**T2DQ69 MAP3K3/DDX42 fusion protein 1 in Homo sapiens**

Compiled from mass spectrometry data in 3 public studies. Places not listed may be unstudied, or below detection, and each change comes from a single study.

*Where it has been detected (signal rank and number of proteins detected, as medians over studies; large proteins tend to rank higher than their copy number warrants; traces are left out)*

  MAST109 cells [rank 800 of 8700 (1 study)]
  Mast97 cells [rank 830 of 8700 (1 study)]
  KCNR cells [rank 880 of 8700 (1 study)]
  SEM cells [rank 1700 of 8100 (1 study)]

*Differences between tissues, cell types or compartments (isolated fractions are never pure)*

  blood vessels vs alveoli — laser-microdissected formalin-fixed paraffin-embedded lung sections from people with idiopathic pulmonary fibrosis — 13x higher (n=3)